== Pseudomonas putida PP_2018 BNR domain protein ==

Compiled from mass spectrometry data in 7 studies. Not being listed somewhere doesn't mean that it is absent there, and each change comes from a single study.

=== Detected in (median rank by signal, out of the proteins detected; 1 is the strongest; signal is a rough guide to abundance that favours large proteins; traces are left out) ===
• cultured cells; rank 1400 of 2100 (5 studies, 1100 to 2500)

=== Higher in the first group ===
• fleQ deletion vs parent strain — engineered Pseudomonas putida KT2440 strain 2162 cells — 2.4x (n=4)
• 24 h vs 8 h in tubes — Pseudomonas putida KT2440 engineered strain 2595 — quantified only in tube 24 h (n=3)
• acetate vs glucose as sole carbon source — rhamnolipid-producing Pseudomonas putida JAG1 (KT2440 derivative) cells grown in M9 mineral medium — 1.7x (n=5)

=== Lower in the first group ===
• L-malate added to D-alanine vs D-alanine alone — engineered Pseudomonas putida KT2440 strain grown in M9 minimal medium — 6.2x (n=3)
• 50 uM PQQ vs DMSO, start-phase culture — Pseudomonas putida KT2440 cells — 1.9x (n=4)

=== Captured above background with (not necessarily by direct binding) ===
• PQQ2 probe vs native PQQ — Pseudomonas putida KT2440 cells labeled in situ and enriched on streptavidin — quantified only in PQQ2 probe (n=4)
• PQQ4 probe vs native PQQ — Pseudomonas putida KT2440 cells labeled in situ and enriched on streptavidin — quantified only in PQQ4 probe (n=4)